**Mus musculus CUB and sushi domain-containing protein 1 (Csmd1) [Q923L3]**

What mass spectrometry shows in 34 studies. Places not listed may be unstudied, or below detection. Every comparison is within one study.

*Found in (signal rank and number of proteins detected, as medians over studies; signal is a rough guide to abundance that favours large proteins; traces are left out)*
  cortical GFP-negative cells	#1600 of 4700 (1 study)
  cerebral cortex	#2700 of 6600 (5 studies, 1900 to 4700)
  primary neurons	#3500 of 9200 (1 study)
  hippocampus	#3000 of 6800 (7 studies, 880 to 4100)
  cortex	#3000 of 5400 (2 studies, 2800 to 3200)
  striatum	#3800 of 8300 (2 studies, 2700 to 4800)
  prefrontal cortex	#3500 of 6200 (3 studies, 3400 to 3700)
  brain	#3900 of 6900 (9 studies, middle half 2200 to 4100)
  nucleus accumbens	#3600 of 5400 (1 study)
  cortical neurons	#4600 of 8600 (1 study)
  thalamus	#4900 of 8800 (1 study)
  kidney	#5500 of 9000 (2 studies, 3600 to 7300)
  hippocampal neurons	#5200 of 8000 (1 study)
  liver	#7300 of 11000 (1 study)

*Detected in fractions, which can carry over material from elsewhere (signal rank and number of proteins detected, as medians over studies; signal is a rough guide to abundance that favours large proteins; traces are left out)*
  cerebral cortex, synaptoneurosomes	#2400 of 8600 (1 study)

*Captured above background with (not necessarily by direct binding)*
  primary hippocampal neurons from wild-type neonatal mice cultured to DIV12, biotinylated by antibody-guided proximity labeling; anti-IgLON5 antibody-induced IgLON5 cluster proximity labeling vs control IgG labeling: 3.6x (n=4)
  streptavidin pull-downs of APEX2-biotinylated proteins from the striatum of adult mice with Anxa1-Cre-targeted dopamine axons; Anxa1-Cre APEX2 pull-down vs Cre-negative control, Lrrk2 G2019S vehicle: quantified only in G2019S vehicle (n=3)

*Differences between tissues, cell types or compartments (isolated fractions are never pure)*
  Mus musculus synaptic membranes; cerebellum vs hippocampus, males: 2.6x lower (n=4)
  Mus musculus; GFP-positive interneurons vs GFP-negative cells, both sham: 2.8x lower (n=6)